**Uncharacterized protein, isoform A (Dmel\CG8034) in Drosophila melanogaster**

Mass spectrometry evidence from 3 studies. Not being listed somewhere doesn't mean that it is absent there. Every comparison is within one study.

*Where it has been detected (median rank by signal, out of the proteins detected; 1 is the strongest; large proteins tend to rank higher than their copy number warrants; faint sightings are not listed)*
- prepupa; rank 4800 of 6900 (1 study)

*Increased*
- POLγ exonuclease-deficient mtDNA mutator vs tamas wild-type control, in fat body of third instar Drosophila melanogaster larvae: 3.2x (n=4)

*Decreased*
- P. entomophila infection (16 h) vs uninfected, in dissected guts of adult female Drosophila melanogaster: 2.8x (n=5)